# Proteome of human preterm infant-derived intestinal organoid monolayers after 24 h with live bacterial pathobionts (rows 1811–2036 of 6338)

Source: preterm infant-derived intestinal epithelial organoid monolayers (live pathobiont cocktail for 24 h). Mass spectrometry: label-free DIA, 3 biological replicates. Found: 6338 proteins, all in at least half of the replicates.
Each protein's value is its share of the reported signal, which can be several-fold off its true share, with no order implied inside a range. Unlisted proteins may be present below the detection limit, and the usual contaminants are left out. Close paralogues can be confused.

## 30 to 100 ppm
{"Symbol": "AACS", "Description": "Acetoacetyl-CoA synthetase"}
{"Symbol": "ABCE1", "Description": "ATP-binding cassette sub-family E member 1"}
{"Symbol": "ABCF1", "Description": "ATP-binding cassette sub-family F member 1"}
{"Symbol": "ABHD3", "Description": "Phospholipase ABHD3"}
{"Symbol": "ACADM", "Description": "Medium-chain specific acyl-CoA dehydrogenase, mitochondrial"}
{"Symbol": "ACIN1", "Description": "Apoptotic chromatin condensation inducer in the nucleus"}
{"Symbol": "ACSF2", "Description": "Medium-chain acyl-CoA ligase ACSF2, mitochondrial"}
{"Symbol": "AGPAT1", "Description": "1-acyl-sn-glycerol-3-phosphate acyltransferase alpha"}
{"Symbol": "AKR1D1", "Description": "Aldo-keto reductase family 1 member D1"}
{"Symbol": "ALAD", "Description": "Delta-aminolevulinic acid dehydratase"}
{"Symbol": "AMPD2", "Description": "AMP deaminase 2"}
{"Symbol": "ANKHD1", "Description": "Ankyrin repeat and KH domain-containing protein 1"}
{"Symbol": "ANXA6", "Description": "Annexin A6"}
{"Symbol": "AP1M2", "Description": "AP-1 complex subunit mu-2"}
{"Symbol": "AP3D1", "Description": "AP-3 complex subunit delta-1"}
{"Symbol": "AP3M1", "Description": "AP-3 complex subunit mu-1"}
{"Symbol": "APLP2", "Description": "Amyloid beta precursor like protein 2"}
{"Symbol": "APOOL", "Description": "MICOS complex subunit MIC27"}
{"Symbol": "ARHGAP17", "Description": "Rho GTPase-activating protein 17"}
{"Symbol": "ARHGAP27", "Description": "Rho GTPase-activating protein 27"}
{"Symbol": "ARL8B", "Description": "ADP-ribosylation factor-like protein 8B"}
{"Symbol": "ATP2B1", "Description": "Plasma membrane calcium-transporting ATPase 1"}
{"Symbol": "BCAR1", "Description": "Breast cancer anti-estrogen resistance protein 1"}
{"Symbol": "BDH2", "Description": "Dehydrogenase/reductase SDR family member 6"}
{"Symbol": "BLMH", "Description": "Bleomycin hydrolase"}
{"Symbol": "C2CD5", "Description": "C2 domain-containing protein 5"}
{"Symbol": "CA12", "Description": "Carbonic anhydrase 12"}
{"Symbol": "CAMK2G", "Description": "Calcium/calmodulin-dependent protein kinase type II subunit gamma"}
{"Symbol": "CBR4", "Description": "3-oxoacyl-[acyl-carrier-protein] reductase"}
{"Symbol": "CD59", "Description": "CD59 glycoprotein"}
{"Symbol": "CDIPT", "Description": "CDP-diacylglycerol--inositol 3-phosphatidyltransferase"}
{"Symbol": "CHID1", "Description": "Chitinase domain-containing protein 1"}
{"Symbol": "CHP1", "Description": "Calcineurin B homologous protein 1"}
{"Symbol": "CHTOP", "Description": "Chromatin target of PRMT1 protein"}
{"Symbol": "CISD1", "Description": "CDGSH iron-sulfur domain-containing protein 1"}
{"Symbol": "CLIC3", "Description": "Chloride intracellular channel protein 3"}
{"Symbol": "CLIC5", "Description": "Chloride intracellular channel protein 5"}
{"Symbol": "CLIP2", "Description": "CAP-Gly domain-containing linker protein 2"}
{"Symbol": "CLPTM1", "Description": "Putative lipid scramblase CLPTM1"}
{"Symbol": "COA3", "Description": "Cytochrome c oxidase assembly factor 3 homolog, mitochondrial"}
{"Symbol": "COG1", "Description": "Conserved oligomeric Golgi complex subunit 1"}
{"Symbol": "COX20", "Description": "Cytochrome c oxidase assembly protein COX20, mitochondrial"}
{"Symbol": "CPS1", "Description": "Carbamoyl-phosphate synthase [ammonia], mitochondrial"}
{"Symbol": "CPSF6", "Description": "Cleavage and polyadenylation specificity factor subunit 6"}
{"Symbol": "CRIP1", "Description": "Cysteine-rich protein 1"}
{"Symbol": "CSDE1", "Description": "Cold shock domain-containing protein E1"}
{"Symbol": "CSK", "Description": "Tyrosine-protein kinase CSK"}
{"Symbol": "CSNK2B", "Description": "Casein kinase II subunit beta"}
{"Symbol": "CTH", "Description": "Cystathionine gamma-lyase"}
{"Symbol": "CTSA", "Description": "Lysosomal protective protein"}
{"Symbol": "CTSS", "Description": "Cathepsin S"}
{"Symbol": "CUL3", "Description": "Cullin-3"}
{"Symbol": "CUL5", "Description": "Cullin-5"}
{"Symbol": "DDI2", "Description": "Protein DDI1 homolog 2"}
{"Symbol": "DES", "Description": "Desmin"}
{"Symbol": "DHRS3", "Description": "Short-chain dehydrogenase/reductase 3"}
{"Symbol": "DHRS4", "Description": "Dehydrogenase/reductase SDR family member 4"}
{"Symbol": "DIABLO", "Description": "Diablo IAP-binding mitochondrial protein"}
{"Symbol": "DKC1", "Description": "H/ACA ribonucleoprotein complex subunit DKC1"}
{"Symbol": "DNAJB4", "Description": "DnaJ homolog subfamily B member 4"}
{"Symbol": "DOCK5", "Description": "Dedicator of cytokinesis protein 5"}
{"Symbol": "DPP7", "Description": "Dipeptidyl peptidase 2"}
{"Symbol": "DRG1", "Description": "Developmentally-regulated GTP-binding protein 1"}
{"Symbol": "DST", "Description": "Dystonin"}
{"Symbol": "DUOX2", "Description": "Dual oxidase 2"}
{"Symbol": "DUSP3", "Description": "Dual specificity protein phosphatase 3"}
{"Symbol": "DYNC1I2", "Description": "Cytoplasmic dynein 1 intermediate chain 2"}
{"Symbol": "ECPAS", "Description": "Proteasome adapter and scaffold protein ECM29"}
{"Symbol": "EEF1E1", "Description": "Eukaryotic translation elongation factor 1 epsilon-1"}
{"Symbol": "EHD4", "Description": "EH domain-containing protein 4"}
{"Symbol": "EIF2AK2", "Description": "Interferon-induced, double-stranded RNA-activated protein kinase"}
{"Symbol": "ELMOD2", "Description": "ELMO domain-containing protein 2"}
{"Symbol": "EMC1", "Description": "ER membrane protein complex subunit 1"}
{"Symbol": "EMD", "Description": "Emerin"}
{"Symbol": "EPB41L3", "Description": "Band 4.1-like protein 3"}
{"Symbol": "EPS15L1", "Description": "Epidermal growth factor receptor substrate 15-like 1"}
{"Symbol": "ERBIN", "Description": "Erbin"}
{"Symbol": "ESPN", "Description": "Espin"}
{"Symbol": "FA2H", "Description": "Fatty acid 2-hydroxylase"}
{"Symbol": "FAM120A", "Description": "Constitutive coactivator of PPAR-gamma-like protein 1"}
{"Symbol": "FAM177A1", "Description": "Protein FAM177A1"}
{"Symbol": "FBP2/FBP1", "Description": "Fructose-1,6-bisphosphatase isozyme 2"}
{"Symbol": "FKBP8", "Description": "Peptidyl-prolyl cis-trans isomerase FKBP8"}
{"Symbol": "FSCN1", "Description": "Fascin"}
{"Symbol": "FXR2", "Description": "RNA-binding protein FXR2"}
{"Symbol": "G3BP2", "Description": "Ras GTPase-activating protein-binding protein 2"}
{"Symbol": "GALNT1", "Description": "Polypeptide N-acetylgalactosaminyltransferase 1"}
{"Symbol": "GALNT2", "Description": "Polypeptide N-acetylgalactosaminyltransferase 2"}
{"Symbol": "GALNT7", "Description": "N-acetylgalactosaminyltransferase 7"}
{"Symbol": "GAN", "Description": "Gigaxonin"}
{"Symbol": "GDPD3", "Description": "Lysophospholipase D GDPD3"}
{"Symbol": "GFM1", "Description": "Elongation factor G, mitochondrial"}
{"Symbol": "GGT1", "Description": "Glutathione hydrolase 1 proenzyme"}
{"Symbol": "GIPC2", "Description": "PDZ domain-containing protein GIPC2"}
{"Symbol": "GLS", "Description": "Glutaminase kidney isoform, mitochondrial"}
{"Symbol": "GNAI1", "Description": "Guanine nucleotide-binding protein G(i) subunit alpha-1"}
{"Symbol": "GNAQ", "Description": "Guanine nucleotide-binding protein G(q) subunit alpha"}
{"Symbol": "GNPAT", "Description": "Dihydroxyacetone phosphate acyltransferase"}
{"Symbol": "GOLGA2", "Description": "Golgin subfamily A member 2"}
{"Symbol": "GOLGA3", "Description": "Golgin subfamily A member 3"}
{"Symbol": "GPD1L", "Description": "Glycerol-3-phosphate dehydrogenase 1-like protein"}
{"Symbol": "GSPT1", "Description": "Eukaryotic peptide chain release factor GTP-binding subunit ERF3A"}
{"Symbol": "GTPBP1", "Description": "GTP-binding protein 1"}
{"Symbol": "H6PD", "Description": "GDH/6PGL endoplasmic bifunctional protein"}
{"Symbol": "HARS1", "Description": "Histidine--tRNA ligase, cytoplasmic"}
{"Symbol": "HERC4", "Description": "Probable E3 ubiquitin-protein ligase HERC4"}
{"Symbol": "HLA-B", "Description": "HLA class I histocompatibility antigen, B alpha chain"}
{"Symbol": "IDE", "Description": "Insulin-degrading enzyme"}
{"Symbol": "IGF2R", "Description": "Cation-independent mannose-6-phosphate receptor"}
{"Symbol": "IPO9", "Description": "Importin-9"}
{"Symbol": "ITPK1", "Description": "Inositol-tetrakisphosphate 1-kinase"}
{"Symbol": "ITPR2", "Description": "Inositol 1,4,5-trisphosphate-gated calcium channel ITPR2"}
{"Symbol": "KPNA4", "Description": "Importin subunit alpha-3"}
{"Symbol": "KYAT3", "Description": "Kynurenine--oxoglutarate transaminase 3"}
{"Symbol": "L2HGDH", "Description": "L-2-hydroxyglutarate dehydrogenase, mitochondrial"}
{"Symbol": "LAMTOR1", "Description": "Ragulator complex protein LAMTOR1"}
{"Symbol": "LPCAT2", "Description": "Lysophosphatidylcholine acyltransferase 2"}
{"Symbol": "LPGAT1", "Description": "Acyl-CoA:lysophosphatidylglycerol acyltransferase 1"}
{"Symbol": "MAOB", "Description": "Amine oxidase [flavin-containing] B"}
{"Symbol": "MAP1S", "Description": "Microtubule-associated protein 1S"}
{"Symbol": "MAP4K4/MINK1/TNIK", "Description": "Mitogen-activated protein kinase kinase kinase kinase 4"}
{"Symbol": "MAT2B", "Description": "Methionine adenosyltransferase 2 subunit beta"}
{"Symbol": "MRPL39", "Description": "Large ribosomal subunit protein mL39"}
{"Symbol": "MRPL55", "Description": "Large ribosomal subunit protein mL55"}
{"Symbol": "MRPL57", "Description": "Large ribosomal subunit protein mL63"}
{"Symbol": "MRPL58", "Description": "Large ribosomal subunit protein mL62"}
{"Symbol": "MT-ND4", "Description": "NADH-ubiquinone oxidoreductase chain 4"}
{"Symbol": "MT1A", "Description": "Metallothionein-1A"}
{"Symbol": "MTCH1", "Description": "Mitochondrial carrier homolog 1"}
{"Symbol": "MVB12A", "Description": "Multivesicular body subunit 12A"}
{"Symbol": "MYADM", "Description": "Myeloid-associated differentiation marker"}
{"Symbol": "MYH10", "Description": "Myosin-10"}
{"Symbol": "MYO1E", "Description": "Unconventional myosin-Ie"}
{"Symbol": "NADSYN1", "Description": "Glutamine-dependent NAD(+) synthetase"}
{"Symbol": "NDRG3", "Description": "Protein NDRG3"}
{"Symbol": "NDUFA5", "Description": "NADH dehydrogenase [ubiquinone] 1 alpha subcomplex subunit 5"}
{"Symbol": "NDUFB6", "Description": "NADH dehydrogenase [ubiquinone] 1 beta subcomplex subunit 6"}
{"Symbol": "NDUFS4", "Description": "NADH dehydrogenase [ubiquinone] iron-sulfur protein 4, mitochondrial"}
{"Symbol": "NDUFS5", "Description": "NADH dehydrogenase [ubiquinone] iron-sulfur protein 5"}
{"Symbol": "NECAP1", "Description": "Adaptin ear-binding coat-associated protein 1"}
{"Symbol": "NECAP2", "Description": "Adaptin ear-binding coat-associated protein 2"}
{"Symbol": "NECTIN2", "Description": "Nectin-2"}
{"Symbol": "NIF3L1", "Description": "NIF3-like protein 1"}
{"Symbol": "NRBP1", "Description": "Nuclear receptor-binding protein"}
{"Symbol": "NT5C", "Description": "5'(3')-deoxyribonucleotidase, cytosolic type"}
{"Symbol": "NUCB2", "Description": "Nucleobindin-2"}
{"Symbol": "NUMA1", "Description": "Nuclear mitotic apparatus protein 1"}
{"Symbol": "NUMB", "Description": "Protein numb homolog"}
{"Symbol": "OCIAD1", "Description": "OCIA domain-containing protein 1"}
{"Symbol": "OPA1", "Description": "Dynamin-like GTPase OPA1, mitochondrial"}
{"Symbol": "OSTF1", "Description": "Osteoclast-stimulating factor 1"}
{"Symbol": "PAPSS1", "Description": "Bifunctional 3'-phosphoadenosine 5'-phosphosulfate synthase 1"}
{"Symbol": "PCCB", "Description": "Propionyl-CoA carboxylase beta chain, mitochondrial"}
{"Symbol": "PDE12", "Description": "2',5'-phosphodiesterase 12"}
{"Symbol": "PGAM5", "Description": "Serine/threonine-protein phosphatase PGAM5, mitochondrial"}
{"Symbol": "PHPT1", "Description": "14 kDa phosphohistidine phosphatase"}
{"Symbol": "PITPNB", "Description": "Phosphatidylinositol transfer protein beta isoform"}
{"Symbol": "PKN2", "Description": "Serine/threonine-protein kinase N2"}
{"Symbol": "PLD3", "Description": "5'-3' exonuclease PLD3"}
{"Symbol": "PNPO", "Description": "Pyridoxine-5'-phosphate oxidase"}
{"Symbol": "PPIF", "Description": "Peptidyl-prolyl cis-trans isomerase F, mitochondrial"}
{"Symbol": "PPL", "Description": "Periplakin"}
{"Symbol": "PPP1R13L", "Description": "RelA-associated inhibitor"}
{"Symbol": "PPP6C", "Description": "Serine/threonine-protein phosphatase 6 catalytic subunit"}
{"Symbol": "PPP6R1", "Description": "Serine/threonine-protein phosphatase 6 regulatory subunit 1"}
{"Symbol": "PRKAG1", "Description": "5'-AMP-activated protein kinase subunit gamma-1"}
{"Symbol": "PRKAR1A", "Description": "cAMP-dependent protein kinase type I-alpha regulatory subunit"}
{"Symbol": "PRMT1", "Description": "Protein arginine N-methyltransferase 1"}
{"Symbol": "PRXL2B", "Description": "Prostamide/prostaglandin F synthase"}
{"Symbol": "PTER", "Description": "N-acetyltaurine hydrolase"}
{"Symbol": "PTGES2", "Description": "Prostaglandin E synthase 2"}
{"Symbol": "PTK2", "Description": "Focal adhesion kinase 1"}
{"Symbol": "PTPA", "Description": "Serine/threonine-protein phosphatase 2A activator"}
{"Symbol": "PYCR1", "Description": "Pyrroline-5-carboxylate reductase 1, mitochondrial"}
{"Symbol": "QSOX1", "Description": "Sulfhydryl oxidase 1"}
{"Symbol": "RAB3D", "Description": "Ras-related protein Rab-3D"}
{"Symbol": "RAB4B", "Description": "Ras-related protein Rab-4B"}
{"Symbol": "RAP1A", "Description": "Ras-related protein Rap-1A"}
{"Symbol": "RBX1", "Description": "E3 ubiquitin-protein ligase RBX1"}
{"Symbol": "RCC1L", "Description": "RCC1-like G exchanging factor-like protein"}
{"Symbol": "RDH10", "Description": "Retinol dehydrogenase 10"}
{"Symbol": "RHOT2", "Description": "Mitochondrial Rho GTPase 2"}
{"Symbol": "RMDN1", "Description": "Regulator of microtubule dynamics protein 1"}
{"Symbol": "SCAMP3", "Description": "Secretory carrier-associated membrane protein 3"}
{"Symbol": "SCRIB", "Description": "Protein scribble homolog"}
{"Symbol": "SDCBP", "Description": "Syntenin-1"}
{"Symbol": "SDF2L1", "Description": "Stromal cell-derived factor 2-like protein 1"}
{"Symbol": "SDF4", "Description": "45 kDa calcium-binding protein"}
{"Symbol": "SEPTIN11", "Description": "Septin-11"}
{"Symbol": "SH3GLB2", "Description": "Endophilin-B2"}
{"Symbol": "SIGMAR1", "Description": "Sigma non-opioid intracellular receptor 1"}
{"Symbol": "SKIC8", "Description": "Superkiller complex protein 8"}
{"Symbol": "SLC16A1", "Description": "Monocarboxylate transporter 1"}
{"Symbol": "SLC51A", "Description": "Organic solute transporter subunit alpha"}
{"Symbol": "SMIM24", "Description": "Small integral membrane protein 24"}
{"Symbol": "SNX12", "Description": "Sorting nexin-12"}
{"Symbol": "SNX2", "Description": "Sorting nexin-2"}
{"Symbol": "SON", "Description": "Protein SON"}
{"Symbol": "SPTLC1", "Description": "Serine palmitoyltransferase 1"}
{"Symbol": "SRM", "Description": "Spermidine synthase"}
{"Symbol": "SRP54", "Description": "Signal recognition particle subunit SRP54"}
{"Symbol": "SSH3", "Description": "Protein phosphatase Slingshot homolog 3"}
{"Symbol": "STARD10", "Description": "START domain-containing protein 10"}
{"Symbol": "STAT1", "Description": "Signal transducer and activator of transcription 1-alpha/beta"}
{"Symbol": "STK24", "Description": "Serine/threonine-protein kinase 24"}
{"Symbol": "STK26", "Description": "Serine/threonine-protein kinase 26"}
{"Symbol": "STMN1", "Description": "Stathmin"}
{"Symbol": "STRAP", "Description": "Serine-threonine kinase receptor-associated protein"}
{"Symbol": "SUCLA2", "Description": "Succinate--CoA ligase [ADP-forming] subunit beta, mitochondrial"}
{"Symbol": "TACO1", "Description": "Translational activator of cytochrome c oxidase 1"}
{"Symbol": "TAP1", "Description": "Antigen peptide transporter 1"}
{"Symbol": "TBRG4", "Description": "FAST kinase domain-containing protein 4"}
{"Symbol": "TIMM44", "Description": "Mitochondrial import inner membrane translocase subunit TIM44"}
{"Symbol": "TMEM11", "Description": "Transmembrane protein 11, mitochondrial"}
{"Symbol": "TOMM22", "Description": "Mitochondrial import receptor subunit TOM22 homolog"}
{"Symbol": "TPRN", "Description": "Taperin"}
{"Symbol": "TRIM16", "Description": "Tripartite motif-containing protein 16"}
{"Symbol": "U2AF1", "Description": "Splicing factor U2AF 35 kDa subunit"}
{"Symbol": "UBA2", "Description": "SUMO-activating enzyme subunit 2"}
{"Symbol": "UBE2Z", "Description": "Ubiquitin-conjugating enzyme E2 Z"}
{"Symbol": "UMPS", "Description": "Uridine 5'-monophosphate synthase"}
{"Symbol": "USP9Y/USP9X", "Description": "Ubiquitin carboxyl-terminal hydrolase 9Y"}
{"Symbol": "WDFY1", "Description": "WD repeat and FYVE domain-containing protein 1"}
{"Symbol": "WDR77", "Description": "Methylosome protein WDR77"}
{"Symbol": "YES1", "Description": "Tyrosine-protein kinase Yes"}
{"Symbol": "ZC3HAV1", "Description": "Zinc finger CCCH-type antiviral protein 1"}